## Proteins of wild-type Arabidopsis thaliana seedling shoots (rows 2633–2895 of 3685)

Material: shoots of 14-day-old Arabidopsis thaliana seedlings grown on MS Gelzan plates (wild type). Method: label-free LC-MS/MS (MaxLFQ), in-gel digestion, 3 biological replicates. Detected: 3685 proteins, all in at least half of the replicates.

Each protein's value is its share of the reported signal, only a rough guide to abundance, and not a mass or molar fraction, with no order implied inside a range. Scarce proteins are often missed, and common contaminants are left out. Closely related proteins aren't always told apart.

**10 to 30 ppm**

| Gene name | Protein name |
| --- | --- |
| AAE17 | Probable acyl-activating enzyme 17, peroxisomal |
| AAO2 | Indole-3-acetaldehyde oxidase |
| ABA2 | Xanthoxin dehydrogenase |
| ABCB19 | ABC transporter B family member 19 |
| ABCI20 | ABC transporter I family member 20 |
| ADT3 | Arogenate dehydratase 3, chloroplastic |
| AGAL2 | Alpha-galactosidase 2 |
| AGM1 | Arabinogalactan O-methyltransferase 1 |
| AHB2 | Anaerobic nitrite reductase AHB2 |
| AIR9 | 187-kDa microtubule-associated protein AIR9 |
| AOC1 | Allene oxide cyclase 1, chloroplastic |
| APRF1 | Protein ANTHESIS POMOTING FACTOR 1 |
| APT1 | Adenine phosphoribosyltransferase 1, chloroplastic |
| ARAC1 | Rac-like GTP-binding protein ARAC1 |
| ARP2 | Large ribosomal subunit protein uL3y |
| ASNAP2 | Alpha-soluble NSF attachment protein 2 |
| At1g02080 | Uncharacterized protein At1g02080 |
| At1g04350 | 1-aminocyclopropane-1-carboxylate oxidase homolog 6 |
| At1g04430 | Probable methyltransferase PMT8 |
| At1g06900 | Nardilysin-like |
| At1g07990 | Uncharacterized protein At1g07990 |
| At1g15730 | At1g15730/F7H2_7 |
| At1g16210 | Coiled-coil domain-containing protein |
| At1g18060 | Uncharacterized protein |
| At1g27190 | Probable inactive receptor kinase At1g27190 |
| At1g35420 | Carboxymethylenebutenolidase homolog |
| At1g43690 | Uncharacterized protein At1g43690 |
| At1g60070 | AP-1 complex subunit gamma-2 |
| At1g71840 | Transducin family protein / WD-40 repeat family protein |
| At1g72880 | AT1G72880 protein |
| At1g77840 | Probable eukaryotic translation initiation factor 5-2 |
| At2g04520 | Eukaryotic translation initiation factor 4C |
| At2g22400 | Uncharacterized protein At2g22400 |
| At2g24580 | Probable sarcosine oxidase |
| At2g30620 | Histone H1.2 |
| At2g36145 | Expressed protein |
| At2g37020 | Translin family protein |
| At2g37230 | Large ribosomal subunit protein mL102 (rPPR5) |
| At2g44760 | Dihydroorotate dehydrogenase (DUF3598) |
| At2g45640 | Histone deacetylase complex subunit SAP18 |
| At2g47010 | Calcium/calcium/calmodulin-dependent Serine/Threonine-kinase |
| At3g01060 | Lysine-tRNA ligase |
| At3g01660 | At3g01660 |
| At3g05180 | GDSL esterase/lipase At3g05180 |
| At3g05230 | Signal peptidase complex subunit 3A |
| At3g07660 | Flocculation protein (DUF1296) |
| At3g11560 | Uncharacterized protein At3g11560 |
| At3g15980 | Coatomer subunit beta'-3 |
| At3g19340 | Aminopeptidase (DUF3754) |
| At3g26560 | Probable pre-mRNA-splicing factor ATP-dependent RNA helicase DEAH5 |
| At3g27230 | At3g27230 |
| At3g51000 | soluble epoxide hydrolase |
| At3g52760 | Protein YIP |
| At3g53560 | Uncharacterized protein |
| At3g62790 | NADH dehydrogenase [ubiquinone] iron-sulfur protein 5-B |
| At4g09520 | Uncharacterized protein AT4g09520 |
| At4g12590 | ER membrane protein complex subunit 3 |
| At4g12830 | AT4g12830/T20K18_180 |
| At4g13720 | Inosine triphosphate pyrophosphatase |
| At4g14930 | (thale cress) hypothetical protein |
| At4g20150 | Excitatory amino acid transporter |
| At4g22285 | Ubiquitin C-terminal hydrolases superfamily protein |
| At4g23680 | Bet v I/Major latex protein domain-containing protein |
| At4g31210 | DNA topoisomerase |
| At4g33480 | At4g33480 |
| At4g36390 | CDK5RAP1-like protein |
| At4g36530 | AT4G36530 protein |
| At4g38890 | tRNA-dihydrouridine(47) synthase [NAD(P)(+)]-like |
| At5g06660 | Calcium load-activated calcium channel |
| At5g09390 | OCRE domain-containing protein |
| At5g09880 | Splicing factor-like protein |
| At5g10730 | NAD(P)-binding domain-containing protein |
| At5g11560 | ER membrane protein complex subunit 1 |
| At5g11680 | Classical AGP protein |
| At5g12410 | THUMP domain-containing protein |
| At5g14170 | SWI/SNF complex component SNF12 homolog |
| At5g14430 | Probable methyltransferase PMT9 |
| At5g15320 | ATP synthase E chain |
| At5g19370 | Rhodanese-like/PpiC domain-containing protein 12, chloroplastic |
| At5g19485 | Translation initiation factor eIF2B subunit gamma |
| At5g21105 | L-ascorbate oxidase |
| At5g22480 | Zinc finger ZPR1-type domain-containing protein |
| At5g23575 | Uncharacterized protein At5g23575 |
| At5g24165 | (thale cress) hypothetical protein |
| At5g27410 | Branched-chain-amino-acid aminotransferase-like protein 2 |
| At5g34940 | Heparanase-like protein 3 |
| At5g45950 | GDSL esterase/lipase At5g45950 |
| At5g49555 | Pyridine nucleotide-disulfide oxidoreductase domain-containing protein 2 |
| At5g49980 | Transport inhibitor response 1-like protein |
| At5g53850 | Probable bifunctional methylthioribulose-1-phosphate dehydratase/enolase-phosphatase E1 |
| At5g56730 | Zinc protease PQQL-like |
| At5g64250 | Uncharacterized protein |
| At5g65750 | 2-oxoglutarate dehydrogenase, E1 component |
| AtEH2 | Arabidopsis thaliana EH domain containing protein 2 |
| AtLETM2 | leucine zipper-EF-hand-containing transmembrane protein 2 |
| AtMtATP6 |  |
| B''BETA | Serine/threonine protein phosphatase 2A regulatory subunit B''beta |
| BOB1 | Protein BOBBER 1 |
| BRO1 | Vacuolar-sorting protein BRO1 |
| BXL5 | Probable beta-D-xylosidase 5 |
| CBSDUFCH1 | Putative DUF21 domain-containing protein At3g13070, chloroplastic |
| CCR4-1 | Carbon catabolite repressor protein 4 homolog 1 |
| CCS1 | Cytochrome c biogenesis protein CCS1, chloroplastic |
| CESA3 | Cellulose synthase A catalytic subunit 3 [UDP-forming] |
| CGL160 | Protein CONSERVED ONLY IN THE GREEN LINEAGE 160, chloroplastic |
| CID7 | Polyadenylate-binding protein-interacting protein 7 |
| CLASP | CLIP-associated protein |
| COG5 | Conserved oligomeric Golgi complex subunit 5 |
| CRK1 | CDPK-related kinase 1 |
| CRYD | Cryptochrome DASH, chloroplastic/mitochondrial |
| CSE | Caffeoylshikimate esterase |
| CSN3 | COP9 signalosome complex subunit 3 |
| CSN4 | COP9 signalosome complex subunit 4 |
| CSP1 | Cold shock protein 1 |
| CSY3 | Citrate synthase 3, peroxisomal |
| CTF2A |  |
| CUL3A | Cullin-3A |
| CUV | Pre-mRNA-splicing factor ATP-dependent RNA helicase DEAH7 |
| CYP72A11 | Cytochrome P450 72A11 |
| CYTB5-B | Cytochrome b5 isoform B |
| CYTB5-C | Cytochrome B5 isoform C |
| DEM1 | DEFECTIVE EMBRYO AND MERISTEMS 1 |
| DOX1 | Alpha-dioxygenase 1 |
| DPE1 | 4-alpha-glucanotransferase DPE1, chloroplastic/amyloplastic |
| EDS1 | Protein EDS1 |
| EHD1 | EH domain-containing protein 1 |
| EIN2 | Ethylene-insensitive protein 2 |
| ELD1 | Glycosyltransferase-like KOBITO 1 |
| EMB2750 | Pentatricopeptide repeat-containing protein At3g06430, chloroplastic |
| EMB3120 | EMBRYO DEFECTIVE 3120 |
| EPSIN2 | Clathrin interactor EPSIN 2 |
| ERD7 | Protein EARLY-RESPONSIVE TO DEHYDRATION 7, chloroplastic |
| EXO84B | Exocyst complex component EXO84B |
| FATA | Oleoyl-acyl carrier protein thioesterase 1, chloroplastic |
| FAX3 | Protein FATTY ACID EXPORT 3, chloroplastic |
| FER3 | Ferritin-3, chloroplastic |
| FKBP12 | Peptidyl-prolyl cis-trans isomerase FKBP12 |
| FLA8 | Fasciclin-like arabinogalactan protein 8 |
| FLDH | farnesol dehydrogenase |
| FPGS2 | Folylpolyglutamate synthase |
| FTSHI5 | Probable inactive ATP-dependent zinc metalloprotease FTSHI 5, chloroplastic |
| FUC95A | Alpha-L-fucosidase 2 |
| FUM2 | Fumarate hydratase 2 |
| GET3D | ATPase GET3D, chloroplastic |
| GGT1 | Glutathione hydrolase 1 |
| GLL22 | GDSL esterase/lipase 22 |
| GRXS15 | Monothiol glutaredoxin-S15, mitochondrial |
| HCF164 | Thioredoxin-like protein HCF164, chloroplastic |
| Hflx |  |
| HGO | Homogentisate 1,2-dioxygenase |
| HLB1 | Protein HLB1 |
| HOP2 | Hsp70-Hsp90 organizing protein 2 |
| IDH2 | Isocitrate dehydrogenase [NAD] regulatory subunit 2, mitochondrial |
| IF3-4 | Translation initiation factor IF3-4, chloroplastic |
| IP5P3 | Type IV inositol polyphosphate 5-phosphatase 3 |
| IPK | Isopentenyl phosphate kinase |
| KAT1 | 3-ketoacyl-CoA thiolase 1, peroxisomal |
| KLCR1 | Protein KINESIN LIGHT CHAIN-RELATED 1 |
| KNAT4 | Homeobox protein knotted-1-like 4 |
| KOR | Endoglucanase 25 |
| KTI12 | Protein KTI12 homolog |
| LACS7 | Long chain acyl-CoA synthetase 7, peroxisomal |
| LACS8 | Long chain acyl-CoA synthetase 8 |
| LECRKS1 | L-type lectin-domain containing receptor kinase S.1 |
| LIG1 | DNA ligase 1 |
| LSM7 | Sm-like protein LSM7 |
| MAG5 | Protein transport protein SEC16A homolog |
| MBD10 | Methyl-CpG-binding domain-containing protein 10 |
| MCM3 | DNA replication licensing factor MCM3 |
| MEBL | Membrane protein of ER body-like protein |
| MEE40 | Pentatricopeptide repeat-containing protein At3g53700, chloroplastic |
| MFP1 | MAR-binding filament-like protein 1 |
| MSI2 | WD-40 repeat-containing protein MSI2 |
| NAI2 | TSA1-like protein |
| ndhM | NAD(P)H-quinone oxidoreductase subunit M, chloroplastic |
| NOT3 |  |
| NUA | Nuclear-pore anchor |
| NUP1 | Nuclear pore complex protein NUP1 |
| OBGL | GTP-binding protein OBGC, chloroplastic |
| OEP64 | Outer envelope protein 64, chloroplastic |
| OHP1 | Light-harvesting complex-like protein OHP1, chloroplastic |
| OSCA1 | Hyperosmolality-gated Ca2+ permeable channel 1.1 |
| OXR3 | oxidation resistance 3 |
| OZS3 | overly zinc sensitive3 |
| P4H2 | Prolyl 4-hydroxylase 2 |
| PAS1 | Peptidyl-prolyl cis-trans isomerase PASTICCINO1 |
| PATROL1 | Protein unc-13 homolog |
| PDIL1-3 | Protein disulfide isomerase-like 1-3 |
| PDL2 | Pterin-4-alpha-carbinolamine dehydratase 2, mitochondrial |
| PER45 | Peroxidase 45 |
| PER70 | Peroxidase 70 |
| PEX11B | Peroxisomal membrane protein 11B |
| PGLP2 | Phosphoglycolate phosphatase 2 |
| PIN3 | Auxin efflux carrier component 3 |
| PPCS1 | Phosphopantothenate--cysteine ligase 1 |
| PPR336 | Small ribosomal subunit protein mS86 (rPPR1) |
| PRMT13 | Probable histone-arginine methyltransferase 1.3 |
| PTI13 | PTI1-like tyrosine-protein kinase 3 |
| PUB1 | Probable ubiquitin conjugation factor E4 |
| PUX7 | Plant UBX domain-containing protein 7 |
| PVA41 | Vesicle-associated protein 4-1 |
| PYR4 | Dihydroorotase, mitochondrial |
| RABG3B | Ras-related protein RABG3b |
| RACK1B | Small ribosomal subunit protein RACK1y |
| RBCX2 | Chaperonin-like RbcX protein 2, chloroplastic |
| RBL15 | Rhomboid-like protein 15 |
| RD19A | Cysteine protease RD19A |
| RDM16 | Protein RDM16 |
| RER6 | Protein RETICULATA-RELATED 6, chloroplastic |
| RFC1 | Replication factor C subunit 1 |
| RFS2 | Probable galactinol--sucrose galactosyltransferase 2 |
| RICE1 | Protein RISC-INTERACTING CLEARING 3'-5' EXORIBONUCLEASE 1 |
| RPL13AD | Large ribosomal subunit protein uL13w |
| RPL18AC | Large ribosomal subunit protein eL20x |
| RPL7D | Large ribosomal subunit protein uL30w |
| RPN1B | 26S proteasome non-ATPase regulatory subunit 2 homolog B |
| RPT2 | Root phototropism protein 2 |
| RRP41L | Exosome complex component RRP41-like |
| RSZ22 | Serine/arginine-rich splicing factor RSZ22 |
| SBT1.8 | Subtilisin-like protease SBT1.8 |
| SC35 | Serine/arginine-rich splicing factor SC35 |
| SCD2 | Coiled-coil domain-containing protein SCD2 |
| SCPL46 | Serine carboxypeptidase-like 46 |
| SCY1 | Preprotein translocase subunit SCY1, chloroplastic |
| SDRA | Short-chain dehydrogenase/reductase SDRA |
| SEC15B | Exocyst complex component SEC15B |
| SEC23D | Protein transport protein SEC23 D |
| SH3P3 | SH3 domain-containing protein 3 |
| SIMP1 | Salt Induced Malectin-like domain-containing Protein1 |
| SMD3B | Small nuclear ribonucleoprotein SmD3b |
| SNAT2 | GCN5-related N-acetyltransferase 1, chloroplastic |
| SNX1 | Sorting nexin 1 |
| SNX2A | Sorting nexin 2A |
| SPT16 | FACT complex subunit SPT16 |
| SPT6 | Transcription elongation factor SPT6 homolog |
| SRP9 | Signal recognition particle 9 kDa protein |
| SSL3 | Protein STRICTOSIDINE SYNTHASE-LIKE 3 |
| SSL4 | Protein STRICTOSIDINE SYNTHASE-LIKE 4 |
| SSRP1 | FACT complex subunit SSRP1 |
| STA1 | Protein STABILIZED1 |
| SWO1 | Protein SWOLLEN 1 |
| SYD | Chromatin structure-remodeling complex protein SYD |
| TMN7 | Transmembrane 9 superfamily member 7 |
| TOL1 | TOM1-like protein 1 |
| TOR | Serine/threonine-protein kinase TOR |
| TPLATE | Protein TPLATE |
| TRA1a |  |
| TRIPP | TRAPP-interacting plant protein |
| TRS33 |  |
| TTG1 | Protein TRANSPARENT TESTA GLABRA 1 |
| TTL | Uric acid degradation bifunctional protein TTL |
| TUBB8 | Tubulin beta-8 chain |
| TWD40-2 | Transducin/WD40-2 Protien |
| UBP24 | Ubiquitin carboxyl-terminal hydrolase 24 |
| UBP8 | Ubiquitin carboxyl-terminal hydrolase 8 |
| UGT85A1 | UDP-glycosyltransferase 85A1 |
| VCL1 | Protein VACUOLELESS1 |
| VIK | Serine/threonine-protein kinase VIK |
| WLIM1 | LIM domain-containing protein WLIM1 |
| XIW1 | XPO1-Interacting WD40 protein 1 |
| XLG3 | Extra-large guanine nucleotide-binding protein 3 |
| YCF37 | homolog of Synechocystis YCF37 |
| YKT61 | VAMP-like protein YKT61 |